# RGD1565655 RGD1565655 protein, Rattus norvegicus

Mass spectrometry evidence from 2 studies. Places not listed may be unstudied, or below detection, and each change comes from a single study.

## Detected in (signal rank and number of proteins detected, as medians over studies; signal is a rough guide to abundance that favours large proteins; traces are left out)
spermatids	no. 580 of 4200 (1 study)
spermatocytes	no. 660 of 4300 (1 study)
testis	no. 1700 of 5600 (1 study)
Sertoli cells	no. 2800 of 4400 (1 study)

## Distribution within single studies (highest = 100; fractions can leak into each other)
testis 100

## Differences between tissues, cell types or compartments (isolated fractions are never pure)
Rattus norvegicus | testis vs kidney | quantified only in testis (n=4)